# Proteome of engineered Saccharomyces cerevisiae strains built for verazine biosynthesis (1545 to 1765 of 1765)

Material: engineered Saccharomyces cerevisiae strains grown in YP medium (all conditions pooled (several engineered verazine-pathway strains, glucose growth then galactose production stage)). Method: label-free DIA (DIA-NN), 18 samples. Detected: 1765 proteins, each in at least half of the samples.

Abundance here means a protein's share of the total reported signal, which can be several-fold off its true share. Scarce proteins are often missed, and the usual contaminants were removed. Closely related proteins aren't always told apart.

| symbol | protein id | share (ppm) | seen in |
| --- | --- | --- | --- |
| YCK1 | P23291 | 16 | 14/18 |
| TFG2 | P41896 | 16 | 18/18 |
| YPD1 | Q07688 | 16 | 18/18 |
| SNA4 | Q07549 | 16 | 18/18 |
| MPC3 | P53311 | 16 | 14/18 |
| KAE1 | P36132 | 16 | 17/18 |
| CDC14 | Q00684 | 16 | 16/18 |
| GON7 | P46984 | 16 | 15/18 |
| NVJ1 | P38881 | 16 | 17/18 |
| TRP4 | P07285 | 16 | 15/18 |
| SEG1 | Q04279 | 16 | 18/18 |
| GCS1 | P35197 | 15 | 15/18 |
| REG1 | Q00816 | 15 | 17/18 |
| NUP192 | P47054 | 15 | 18/18 |
| PBN1 | P25580 | 15 | 18/18 |
| SMB1 | P40018 | 15 | 18/18 |
| INM2 | Q05533 | 15 | 17/18 |
| MCT1 | Q12283 | 15 | 15/18 |
| MYO5 | Q04439 | 15 | 17/18 |
| YKL023W | P36103 | 15 | 16/18 |
| CKB2 | P38930 | 15 | 15/18 |
| BCP1 | Q06338 | 15 | 16/18 |
| AIM23 | P47015 | 15 | 13/18 |
| YSC83 | P32792 | 15 | 17/18 |
| OST1 | P41543 | 15 | 18/18 |
| YFH7 | P43591 | 15 | 14/18 |
| SAM50 | P53969 | 15 | 18/18 |
| TIP41 | Q12199 | 15 | 16/18 |
| MDR1 | P53258 | 14 | 17/18 |
| YJR142W | P47173 | 14 | 16/18 |
| UBC8 | P28263 | 14 | 18/18 |
| MCA1 | Q08601 | 14 | 11/18 |
| PNS1 | Q12412 | 14 | 12/18 |
| RUP1 | Q12242 | 14 | 18/18 |
| BET4 | Q00618 | 14 | 15/18 |
| CDC55 | Q00362 | 14 | 17/18 |
| UTP5 | Q04177 | 14 | 18/18 |
| PMT4 | P46971 | 14 | 18/18 |
| PBA1 | Q05778 | 14 | 16/18 |
| RSM27 | P53305 | 14 | 16/18 |
| EUG1 | P32474 | 14 | 17/18 |
| NUP1 | P20676 | 14 | 17/18 |
| VIP1 | Q06685 | 14 | 17/18 |
| LSM1 | P47017 | 14 | 14/18 |
| CAB3 | P36076 | 14 | 14/18 |
| ADD66 | P36040 | 14 | 13/18 |
| TBF1 | Q02457 | 13 | 15/18 |
| EDC3 | P39998 | 13 | 14/18 |
| YJR085C | P47131 | 13 | 17/18 |
| CIA1 | Q05583 | 13 | 18/18 |
| SEC62 | P21825 | 13 | 18/18 |
| VPS29 | P38759 | 13 | 14/18 |
| SDH6 | Q3E785 | 13 | 17/18 |
| GIP2 | P40036 | 13 | 16/18 |
| GID8 | P40208 | 13 | 17/18 |
| YDC1 | Q02896 | 13 | 16/18 |
| ALG12 | P53730 | 13 | 17/18 |
| HMT1 | P38074 | 13 | 16/18 |
| PPM1 | Q04081 | 13 | 14/18 |
| IMA1 | P53051 | 13 | 13/18 |
| ENP2 | P48234 | 13 | 16/18 |
| MON2 | P48563 | 12 | 15/18 |
| VID30 | P53076 | 12 | 18/18 |
| NGR1 | P32831 | 12 | 17/18 |
| PFD1 | P46988 | 12 | 16/18 |
| COX11 | P19516 | 12 | 16/18 |
| RPC53 | P25441 | 12 | 15/18 |
| ERV46 | P39727 | 12 | 13/18 |
| PTK2 | P47116 | 12 | 14/18 |
| NOP10 | Q6Q547 | 12 | 15/18 |
| SEC65 | P29478 | 12 | 18/18 |
| CGI121 | Q03705 | 12 | 16/18 |
| FAT1 | P38225 | 12 | 11/18 |
| DBP2 | P24783 | 12 | 15/18 |
| EFM5 | P53200 | 12 | 16/18 |
| DRS1 | P32892 | 12 | 18/18 |
| BFR2 | Q06631 | 12 | 17/18 |
| GUP1 | P53154 | 11 | 16/18 |
| PHO13 | P19881 | 11 | 17/18 |
| SRP14 | P38985 | 11 | 17/18 |
| FMP33 | P46998 | 11 | 16/18 |
| RTT103 | Q05543 | 11 | 17/18 |
| YOR131C | Q12486 | 11 | 17/18 |
| NOP14 | Q99207 | 11 | 16/18 |
| IMG2 | P25642 | 11 | 9/18 |
| YFR045W | P43617 | 11 | 10/18 |
| YBR137W | P38276 | 11 | 16/18 |
| EMP70 | P32802 | 11 | 14/18 |
| NOT5 | Q12514 | 11 | 17/18 |
| DBP10 | Q12389 | 11 | 15/18 |
| HIS6 | P40545 | 11 | 15/18 |
| EFM4 | P40516 | 11 | 15/18 |
| SEC2 | P17065 | 11 | 15/18 |
| PKC1 | P24583 | 10 | 15/18 |
| GRH1 | Q04410 | 10 | 16/18 |
| UTP4 | Q06679 | 10 | 12/18 |
| SEC16 | P48415 | 10 | 17/18 |
| RRP42 | Q12277 | 10 | 18/18 |
| CCS1 | P40202 | 10 | 12/18 |
| SMC3 | P47037 | 9.9 | 18/18 |
| PEX3 | P28795 | 9.9 | 14/18 |
| CYR1 | P08678 | 9.9 | 14/18 |
| RLP7 | P40693 | 9.9 | 17/18 |
| RSC6 | P25632 | 9.8 | 14/18 |
| TRM5 | P38793 | 9.7 | 18/18 |
| RFC4 | P40339 | 9.7 | 16/18 |
| CPD1 | P53314 | 9.7 | 16/18 |
| ROT2 | P38138 | 9.6 | 17/18 |
| CHO1 | P08456 | 9.6 | 18/18 |
| BUD32 | P53323 | 9.6 | 16/18 |
| PTA1 | Q01329 | 9.6 | 18/18 |
| RRS1 | Q08746 | 9.6 | 18/18 |
| NOP53 | Q12080 | 9.4 | 14/18 |
| COY1 | P34237 | 9.4 | 16/18 |
| RRP4 | P38792 | 9.3 | 18/18 |
| PTI1 | P39927 | 9.2 | 18/18 |
| YKR070W | P36151 | 9.2 | 14/18 |
| GDH1 | P07262 | 9.2 | 15/18 |
| TRM1 | P15565 | 9.2 | 16/18 |
| CHO2 | P05374 | 9 | 16/18 |
| CAT8 | P39113 | 8.9 | 17/18 |
| NRD1 | P53617 | 8.8 | 15/18 |
| RSC58 | Q07979 | 8.8 | 17/18 |
| WHI2 | P12611 | 8.7 | 18/18 |
| CTF4 | Q01454 | 8.7 | 17/18 |
| RET1 | P22276 | 8.7 | 18/18 |
| PWP2 | P25635 | 8.7 | 14/18 |
| RTR1 | P40084 | 8.6 | 15/18 |
| DAP2 | P18962 | 8.6 | 15/18 |
| OSH6 | Q02201 | 8.4 | 15/18 |
| APJ1 | P53940 | 8.4 | 13/18 |
| PKP2 | P53170 | 8.4 | 12/18 |
| YOR1 | P53049 | 8.3 | 12/18 |
| SMD3 | P43321 | 8.2 | 16/18 |
| NUP157 | P40064 | 8.1 | 16/18 |
| GRX4 | P32642 | 8.1 | 14/18 |
| EFM1 | P38732 | 8 | 15/18 |
| PHO89 | P38361 | 8 | 15/18 |
| URB1 | P34241 | 7.9 | 11/18 |
| VAN1 | P23642 | 7.9 | 12/18 |
| MRX9 | Q07349 | 7.9 | 18/18 |
| HAT2 | P39984 | 7.9 | 18/18 |
| YPS3 | Q12303 | 7.9 | 15/18 |
| MRPL51 | Q06090 | 7.9 | 13/18 |
| ECM29 | P38737 | 7.8 | 15/18 |
| ERG24 | P32462 | 7.7 | 14/18 |
| MAP1 | Q01662 | 7.6 | 12/18 |
| PPX1 | P38698 | 7.6 | 17/18 |
| CTR9 | P89105 | 7.6 | 15/18 |
| DCI1 | Q08558 | 7.3 | 16/18 |
| MRPL6 | P32904 | 7.3 | 13/18 |
| PRM4 | Q12498 | 7.2 | 10/18 |
| ENT1 | Q12518 | 7.2 | 11/18 |
| HPM1 | P40481 | 7.2 | 11/18 |
| SEC8 | P32855 | 7.1 | 15/18 |
| MRPS35 | P53292 | 7 | 13/18 |
| SIP5 | P40210 | 6.9 | 10/18 |
| UTR4 | P32626 | 6.9 | 15/18 |
| EMW1 | P42842 | 6.9 | 13/18 |
| SPA2 | P23201 | 6.8 | 16/18 |
| ARP8 | Q12386 | 6.7 | 17/18 |
| LDH1 | P38139 | 6.7 | 18/18 |
| RAS1 | P01119 | 6.7 | 18/18 |
| UTP21 | Q06078 | 6.6 | 15/18 |
| YRB2 | P40517 | 6.6 | 16/18 |
| VAC14 | Q06708 | 6.6 | 14/18 |
| SEC72 | P39742 | 6.6 | 11/18 |
| NOP6 | Q07623 | 6.6 | 15/18 |
| FCP1 | Q03254 | 6.5 | 12/18 |
| MNN10 | P50108 | 6.4 | 16/18 |
| ENP1 | P38333 | 6.4 | 18/18 |
| GPX1 | P36014 | 6.3 | 13/18 |
| LAG2 | Q92325 | 6.2 | 13/18 |
| LEO1 | P38439 | 6.2 | 16/18 |
| YIP3 | P53633 | 6.2 | 16/18 |
| YLF2 | P38746 | 6 | 14/18 |
| MRX3 | P38172 | 5.9 | 12/18 |
| VPS27 | P40343 | 5.7 | 15/18 |
| DUT1 | P33317 | 5.7 | 12/18 |
| NUP60 | P39705 | 5.6 | 16/18 |
| OSH2 | Q12451 | 5.6 | 9/18 |
| GLE2 | P40066 | 5.6 | 14/18 |
| CLN2 | P20438 | 5.3 | 13/18 |
| PIH1 | P38768 | 5.3 | 16/18 |
| YMR160W | Q03823 | 5.2 | 11/18 |
| VPS17 | P32913 | 5 | 13/18 |
| RMD9 | P53140 | 4.8 | 11/18 |
| RSC9 | Q03124 | 4.8 | 13/18 |
| SAS10 | Q12136 | 4.8 | 14/18 |
| SKI3 | P17883 | 4.7 | 10/18 |
| RBD2 | Q12270 | 4.6 | 14/18 |
| YBR225W | P38321 | 4.5 | 14/18 |
| SDH7 | Q04401 | 4.5 | 10/18 |
| PSD1 | P39006 | 4.3 | 15/18 |
| APL5 | Q08951 | 4.2 | 14/18 |
| YRB30 | P53107 | 4.1 | 13/18 |
| UFD4 | P33202 | 3.8 | 14/18 |
| BRE5 | P53741 | 3.6 | 16/18 |
| TFB6 | Q08816 | 3.5 | 12/18 |
| TIM54 | P47045 | 3.5 | 13/18 |
| ECM19 | Q06011 | 3.5 | 9/18 |
| NAT2 | P37293 | 3.5 | 11/18 |
| THI80 | P35202 | 3.4 | 13/18 |
| GET1 | P53192 | 3.3 | 12/18 |
| GAC1 | P28006 | 3.3 | 13/18 |
| COA4 | Q05809 | 3.2 | 9/18 |
| NCA2 | Q12374 | 3.2 | 13/18 |
| MDL1 | P33310 | 3 | 13/18 |
| CSR1 | Q06705 | 2.9 | 10/18 |
| ALG11 | P53954 | 2.8 | 11/18 |
| GYP5 | Q12344 | 2.7 | 13/18 |
| MDN1 | Q12019 | 2.7 | 13/18 |
| PPN1 | Q04119 | 2.6 | 13/18 |
| EPS1 | P40557 | 2.4 | 11/18 |
| GDA1 | P32621 | 2.4 | 12/18 |
| YHR045W | P38775 | 2.4 | 11/18 |
| NMT1 | P14743 | 2.2 | 9/18 |
| BNA4 | P38169 | 2.2 | 10/18 |
| UTP20 | P35194 | 2.1 | 11/18 |
| LPX1 | Q12405 | 1.8 | 9/18 |
| YLR001C | Q07895 | 1.3 | 9/18 |